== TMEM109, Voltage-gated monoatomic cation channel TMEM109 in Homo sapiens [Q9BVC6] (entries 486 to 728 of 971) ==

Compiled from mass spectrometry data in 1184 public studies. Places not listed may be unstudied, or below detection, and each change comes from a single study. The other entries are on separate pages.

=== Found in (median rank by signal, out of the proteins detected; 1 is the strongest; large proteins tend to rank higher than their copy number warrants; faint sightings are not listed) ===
- pancreatic tumor	#2100 of 7600 (3 studies, 820 to 3100)
- SNU-C5 cells (Homo sapiens with Escherichia coli)	#2300 of 9100 (1 study)
- pericytes	#1900 of 6500 (1 study)
- myoblasts	#1200 of 2700 (2 studies, 890 to 1600)
- subcutaneous adipose tissue	#1600 of 4800 (2 studies)
- A549-ACE2 cells (Homo sapiens with Severe acute respiratory syndrome coronavirus 2)	#1800 of 5700 (3 studies, 1400 to 3100)
- ERα-CALUX cells	#1600 of 4700 (1 study)
- monocyte-derived dendritic cells	#1100 of 2100 (1 study)
- cardiac organoids	#1700 of 5000 (2 studies, 1500 to 1900)
- testis	#1800 of 5700 (1 study)
- A549-ACE2 cells	#1800 of 5700 (3 studies, 1400 to 3000)
- substantia nigra	#1700 of 5000 (2 studies, 1400 to 2000)
- T-ALL cells	#2100 of 7500 (1 study)
- soleus muscle	#1700 of 4700 (2 studies, 670 to 2600)
- HPAF-II cells	#1400 of 3400 (2 studies, 1200 to 1700)
- monocyte-derived mature dendritic cells (Homo sapiens with Human alphaherpesvirus 1)	#1500 of 3900 (1 study)
- MD55A3 cells	#2200 of 7700 (1 study)
- SK-MEL-239 cells	#1700 of 4700 (1 study)
- HFE cells	#1000 of 1700 (1 study)
- craniopharyngioma	#1500 of 3600 (1 study)
- SIG-M5 cells	#1900 of 5800 (1 study)
- Mast97 cells	#2300 of 8700 (1 study)
- choroid plexus organoids	#2000 of 6300 (1 study)
- blood neutrophils	#1500 of 3900 (8 studies, middle half 1100 to 1800)
- Caco-2 cells (Homo sapiens with Severe acute respiratory syndrome coronavirus 2)	#1800 of 5200 (3 studies, 1600 to 2800)
- foreskin fibroblasts	#1400 of 3000 (3 studies, 1000 to 1500)
- brainstem organoids	#1400 of 3000 (1 study)
- BJ-5ta cells	#2000 of 6400 (1 study)
- BPH1 cells	#1000 of 1600 (1 study)
- hippocampus	#1800 of 5300 (1 study)
- PEER cells	#1500 of 3400 (1 study)
- BT-20 cells	#2000 of 6000 (2 studies, 850 to 3100)
- breast cell lines	#1200 of 2300 (1 study)
- RERF-LC-KJ cells	#1500 of 3300 (1 study)
- U937 cells	#1900 of 5800 (5 studies, 1400 to 2600)
- SNU-C5 cells	#2300 of 8000 (1 study)
- OE19 cells	#1500 of 3200 (1 study)
- ARPE-19 cells	#2100 of 6600 (2 studies, 480 to 3700)
- activated CD4+ T cells	#1500 of 3400 (1 study)
- SK-N-SH cells (Homo sapiens with Severe acute respiratory syndrome coronavirus 2)	#1800 of 4600 (1 study)
- glioblastoma stem cells	#1400 of 2900 (2 studies, 780 to 2100)
- LS1034 cells	#2300 of 7900 (1 study)
- HCC1937 cells	#1700 of 4100 (1 study)
- U1 cells (Homo sapiens with Human immunodeficiency virus 1)	#2100 of 6400 (1 study)
- mesenchymal stem cells	#1800 of 4800 (4 studies, 400 to 4800)
- trophoblast stem cells	#1900 of 5200 (2 studies, 1200 to 2700)
- air-liquid interface bronchial epithelial cultures (Homo sapiens with Rhinovirus C)	#1200 of 1900 (1 study)
- CFPAC-1 cells	#1300 of 2300 (1 study)
- MOLT-4 cells	#2000 of 5600 (2 studies, 1500 to 2500)
- SH-SY5Y cells	#2300 of 7500 (10 studies, middle half 1400 to 3300)
- UM-UC-3 cells	#1900 of 5200 (1 study)
- jejunal enterocytes	#2100 of 6200 (1 study)
- Hs 766T cells	#1400 of 2700 (1 study)
- naive T cells	#2000 of 5400 (1 study)
- temporal lobe	#1700 of 3800 (1 study)
- HCT116 cells	#2200 of 6300 (21 studies, middle half 1500 to 3100)
- lung microvascular endothelial cells	#1800 of 4600 (1 study)
- diffuse intrinsic pontine glioma cells	#1600 of 3300 (1 study)
- paraganglioma	#1600 of 3500 (1 study)
- bronchial epithelial cells	#1900 of 4600 (2 studies, 1500 to 2200)
- ALL-SIL cells	#1600 of 3300 (1 study)
- valve interstitial cells	#2400 of 7600 (1 study)
- Flp-In 293 cells	#2400 of 7700 (1 study)
- sperm	#2000 of 5000 (5 studies, 1100 to 2900)
- medulla oblongata	#1500 of 2900 (1 study)
- pancreatic duct-like organoids	#2000 of 5200 (2 studies, 1400 to 2600)
- MAST109 cells	#2600 of 8700 (1 study)
- iPSC-derived astrocytes (Homo sapiens with JC polyomavirus)	#2500 of 7600 (1 study)
- sonicate fluid	#1500 of 2700 (1 study)
- colorectal cancer organoids	#2300 of 6300 (2 studies, 1100 to 3400)
- mature monocyte-derived dendritic cells (Homo sapiens with human herpesvirus 1)	#1800 of 3800 (1 study)
- AC16 cells (Homo sapiens with Severe acute respiratory syndrome coronavirus 2)	#1900 of 4400 (1 study)
- A549 cells (Homo sapiens with Influenza B virus)	#2100 of 5300 (1 study)
- GP2d cells	#2300 of 6200 (1 study)
- SK-N-SH cells	#1700 of 3300 (1 study)
- imBMEP-A cells	#1700 of 3500 (1 study)
- umbilical cord blood	#1400 of 2200 (1 study)
- T47D cells	#2000 of 4800 (7 studies, 240 to 3100)
- TEX cells	#2400 of 6800 (1 study)
- left atrium	#2100 of 5300 (1 study)
- medulloblastoma	#2600 of 7700 (2 studies, 2300 to 2800)
- astrocytes (Homo sapiens with Severe acute respiratory syndrome coronavirus 2)	#2200 of 5600 (1 study)
- PeTa cells	#1800 of 3700 (1 study)
- H460 cells	#2000 of 4800 (2 studies, 780 to 3300)
- epithelium overlying fibroblastic foci	#1500 of 2500 (1 study)
- right atrium	#2100 of 5200 (2 studies, 1800 to 2400)
- induced hepatocytes	#2300 of 5900 (1 study)
- iPSC-derived neurons	#2600 of 7600 (2 studies, 1300 to 3800)
- astrocytes (Homo sapiens with Human immunodeficiency virus 1 with Severe acute respiratory syndrome coronavirus 2)	#2200 of 5600 (1 study)
- lentoid bodies	#2800 of 8700 (1 study)
- U251 cells	#2200 of 5400 (3 studies, 1700 to 4700)
- BeWo b30 cells	#1800 of 3400 (1 study)
- SK-N-SH cells (Homo sapiens with West Nile virus)	#1700 of 3200 (1 study)
- kidney cortex	#2100 of 4600 (2 studies, 1300 to 2800)
- LM2 cells	#2600 of 7400 (1 study)
- SK-N-SH cells (Homo sapiens with Japanese encephalitis virus)	#1700 of 3200 (1 study)
- LNCaP-abl cells	#1300 of 1900 (1 study)
- HepG2 cells	#2600 of 7200 (15 studies, middle half 1700 to 2700)
- MDA-MB-468 cells	#2500 of 6700 (3 studies, 1300 to 3400)
- bone marrow leukemic blasts	#1400 of 2200 (1 study)
- pancreatic cancer cell lines	#1800 of 3500 (1 study)
- bronchial epithelial cells (Homo sapiens with Severe acute respiratory syndrome-related coronavirus)	#2300 of 5400 (1 study)
- MRC-5 cells	#2400 of 5900 (1 study)
- ileum	#1800 of 3500 (1 study)
- LOUCY cells	#1900 of 3600 (1 study)
- embryoid bodies	#2700 of 7200 (1 study)
- H1688 cells	#1500 of 2200 (1 study)
- CCRF-CEM cells	#1900 of 3600 (1 study)
- cartilage chondrocytes	#1700 of 3100 (1 study)
- midbrain organoids	#2500 of 6300 (1 study)
- RPMI-8226 cells	#2200 of 4900 (3 studies, 860 to 3000)
- medulloblastoma tumor	#2900 of 8300 (1 study)
- Caco-2 cells	#2200 of 4900 (4 studies, 1600 to 2900)
- MRC-5 cells (Homo sapiens with Simian adenovirus Y25 with Severe acute respiratory syndrome coronavirus 2)	#2500 of 5900 (1 study)
- bronchial epithelial cells (Homo sapiens with Severe acute respiratory syndrome coronavirus 2)	#2400 of 5400 (1 study)
- glioblastoma tumor	#1800 of 3100 (1 study)
- cancer cell lines	#2700 of 6900 (2 studies, 2300 to 3100)
- UPMM2 cells	#1800 of 3000 (1 study)
- meibomian gland carcinoma cells	#2000 of 3800 (1 study)
- WaGa cells (Homo sapiens with Merkel cell polyomavirus)	#2100 of 4200 (1 study)
- retinal pigment epithelium	#2800 of 7100 (1 study)
- CD4+CCR6+ T cells	#2300 of 5000 (1 study)
- neural progenitor cells	#2800 of 7500 (2 studies, 1100 to 4600)
- Ewing sarcoma cells	#2800 of 7300 (1 study)
- GAMG cells	#2800 of 7000 (2 studies, 1300 to 4200)
- HMy2.C1R cells	#2900 of 7700 (1 study)
- PL45 cells	#1700 of 2500 (1 study)
- neuroepithelial stem cells	#1900 of 3200 (1 study)
- KCNR cells	#3100 of 8700 (1 study)
- telencephalic organoids	#2600 of 5900 (1 study)
- Ewing sarcoma xenograft tumors (Homo sapiens with Mus musculus)	#2600 of 5600 (1 study)
- cerebral cortex	#2500 of 5500 (3 studies, 1400 to 2600)
- lymphoblastoid cells	#2100 of 3600 (2 studies, 1600 to 2500)
- TIG-3 cells	#2800 of 6700 (1 study)
- VCaP cells	#2800 of 6300 (2 studies, 1600 to 3900)
- prefrontal cortex	#3200 of 8500 (1 study)
- memory T cells	#2600 of 5500 (1 study)
- D283 Med cells	#3400 of 9600 (1 study)
- ovarian clear cell carcinoma cells	#2800 of 6100 (1 study)
- iris	#1900 of 2800 (1 study)
- SCC61 cells	#2000 of 3300 (1 study)
- circulating osteoprogenitor cells	#1900 of 2900 (1 study)
- CD34+ hematopoietic stem/progenitor cells	#3000 of 7000 (1 study)
- stem cell-derived islets	#2500 of 4700 (1 study)
- HFFF-TERT fibroblasts (Homo sapiens with Vaccinia virus)	#3000 of 6900 (2 studies, 2700 to 3300)
- kidney tubular epithelial cells	#3500 of 9200 (1 study)
- HFFF-TERT fibroblasts	#3000 of 6900 (2 studies, 3000 to 3100)
- bile duct	#2500 of 4600 (1 study)
- ChiPS4 cells	#2300 of 3900 (1 study)
- 451Lu cells	#2300 of 4000 (1 study)
- iPSC-derived dopaminergic neurons	#3500 of 8800 (1 study)
- 2102Ep cells	#2100 of 3200 (1 study)
- K029A cells	#3000 of 6300 (1 study)
- thymus	#2100 of 3100 (1 study)
- A-498 cells	#3200 of 7400 (1 study)
- BT-549 cells	#2900 of 5900 (4 studies, 440 to 3400)
- HFFF2 cells	#3100 of 6700 (1 study)
- cervical squamous cell carcinoma cells	#3100 of 6300 (1 study)
- SK-N-BE(2) cells (Homo sapiens with Human alphaherpesvirus 3)	#2900 of 5600 (1 study)
- MCF7-TR cells	#2200 of 3100 (1 study)
- induced neurons	#3400 of 7600 (3 studies, 1800 to 4000)
- Tig120 fibroblasts	#2300 of 3500 (1 study)
- iPSC-derived neural cells	#3500 of 8300 (1 study)
- KM12 cells	#2900 of 5500 (2 studies, 1300 to 4500)
- Ishikawa cells	#3300 of 6800 (1 study)
- C-28/I2 cells	#2500 of 3800 (1 study)
- iPSC-derived myoblasts	#3000 of 5700 (1 study)
- white matter	#2800 of 4700 (2 studies, 1200 to 4300)
- A549 cells (Homo sapiens with Human adenovirus C serotype 5)	#3000 of 5600 (1 study)
- stem cell-derived cerebral organoids	#3000 of 5600 (1 study)
- embryonic stem cells	#3400 of 6900 (5 studies, 1100 to 4800)
- BT-474 cells	#3200 of 6100 (3 studies, 720 to 3200)
- premotor cortex	#2500 of 3700 (1 study)
- NALM-6 cells	#3700 of 8100 (1 study)
- OVCAR-8 cells	#3300 of 6300 (2 studies, 3100 to 3500)
- HK-2 cells (Homo sapiens with Severe acute respiratory syndrome coronavirus 2)	#2700 of 4300 (1 study)
- acute myeloid leukemia cells	#2700 of 4300 (1 study)
- A549 cells (Homo sapiens with Simian adenovirus Y25 with Severe acute respiratory syndrome coronavirus 2)	#3300 of 6400 (1 study)
- JeKo-1 cells	#3100 of 5500 (1 study)
- HepAD38 cells	#2800 of 4400 (1 study)
- HFFF-TERT fibroblasts (Homo sapiens with Human betaherpesvirus 5)	#3700 of 7800 (1 study)
- N/TERT keratinocytes	#2900 of 4700 (1 study)
- fibroblasts (Homo sapiens with Human betaherpesvirus 5)	#3500 of 6900 (1 study)
- NCI-H1568 cells	#3600 of 7200 (1 study)
- GSC456 glioblastoma stem cells	#3600 of 7000 (1 study)
- endothelial cells	#2900 of 4300 (1 study)
- cultured breast cell line	#3700 of 6900 (1 study)
- RC-K8 cells	#4000 of 7800 (1 study)
- MDA-MB-231-LM2 cells	#3400 of 5600 (1 study)
- kidney tubulointerstitium	#3800 of 6800 (1 study)
- HaCaT cells (Homo sapiens with Human alphaherpesvirus 1)	#3500 of 5800 (1 study)
- A549-hACE2 cells (Homo sapiens with Severe acute respiratory syndrome coronavirus 2)	#3900 of 6700 (1 study)
- KM12L4a cells	#3600 of 5600 (1 study)
- A549-hACE2 cells	#4000 of 6700 (1 study)
- renal proximal tubular epithelial cells (Homo sapiens with BK polyomavirus)	#4200 of 7500 (1 study)
- renal proximal tubular epithelial cells	#4300 of 7500 (1 study)
- intestinal epithelial cell monolayers	#3700 of 5500 (1 study)
- colon cancer cells	#3900 of 6100 (1 study)
- luminal progenitor cells	#3800 of 5800 (1 study)
- fibroblasts (Homo sapiens with human cytomegalovirus)	#4100 of 6600 (1 study)
- pleura	#3800 of 5500 (1 study)
- OCI-Ly1 cells	#4600 of 7900 (1 study)
- NCI-H929 cells	#4800 of 8500 (1 study)
- JJN-3 cells	#5100 of 8400 (1 study)
- HFFF-TERT fibroblasts (Homo sapiens with human cytomegalovirus)	#4800 of 7300 (1 study)
- urothelial cells (Homo sapiens with BK polyomavirus)	#5000 of 7500 (1 study)
- urothelial cells	#5000 of 7500 (1 study)
- iPSC-derived neuronal cells	#5300 of 7600 (1 study)
- MEL202 R625G-DEG cells	#5400 of 7900 (1 study)

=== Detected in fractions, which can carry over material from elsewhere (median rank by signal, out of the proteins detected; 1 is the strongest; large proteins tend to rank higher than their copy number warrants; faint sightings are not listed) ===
- activated naive B cells, organelles	#8 of 470 (1 study)
- P493-6 cells, membranes	#21 of 2700 (1 study)
- HEK293 cells, mitochondria	#110 of 6900 (3 studies, 50 to 480)
- glioblastoma cells, mitochondria-associated membranes	#120 of 7500 (1 study)
- HEK293T cells, SEC61b-positive ER membrane vesicles	#71 of 1700 (1 study)
- HEK293T cells, REEP5-positive ER membrane vesicles	#110 of 3700 (1 study)
- lung, extracellular vesicles	#88 of 1800 (1 study)
- MRC-5 cells, membranes	#120 of 2800 (1 study)
- foreskin fibroblasts, cytoplasm	#190 of 5900 (1 study)
- ARPE-19 cells, late endosomes	#130 of 2400 (1 study)
- SK-N-AS cells, plasma membrane	#170 of 4400 (1 study)
- rhabdomyosarcoma cells, membranes	#190 of 4500 (1 study)
- SHEP21N cells, membranes	#160 of 3200 (1 study)
- apoptotic bodies, extracellular vesicles	#150 of 2200 (1 study)
- activated naive B cells, membranes	#59 of 290 (1 study)
- MDA-MB-231 cells, nucleus	#240 of 4600 (1 study)
- cerebral cortex, microvessels	#280 of 6100 (1 study)
- lung adenocarcinoma cell lines, membranes	#180 of 2200 (1 study)
- Huh7 cells, cytoplasm	#300 of 5700 (1 study)
- myoblasts, membranes	#220 of 3000 (1 study)
- MDA-MB-231 cells, membranes	#260 of 4300 (1 study)
- umbilical vein endothelial cells, mitochondria	#220 of 2900 (1 study)
- NLF cells, plasma membrane	#270 of 4300 (1 study)
- HEK293T cells, mitochondria	#220 of 2900 (1 study)
- A549 cells, early endosomes (Homo sapiens with Influenza A virus)	#360 of 7400 (1 study)
- glomerulus, cellular fraction	#200 of 2300 (1 study)
- iPSC-derived cardiac fibroblast matrix, decellularized extracellular matrix	#340 of 5700 (1 study)
- HEK293F cells, cytosol	#240 of 2900 (1 study)
- blood plasma, extracellular vesicles	#240 of 2700 (2 studies, 220 to 250)
- SH-SY5Y cells, plasma membrane	#320 of 4600 (1 study)
- umbilical vein endothelial cells, mitochondria (Homo sapiens with Acinetobacter baumannii)	#250 of 2600 (1 study)
- SK-N-BE(2)-C cells, plasma membrane	#350 of 4900 (1 study)
- kidney tubulointerstitium, cellular fraction	#220 of 2000 (1 study)
- A549 cells, late endosomes (Homo sapiens with Influenza A virus)	#440 of 7200 (1 study)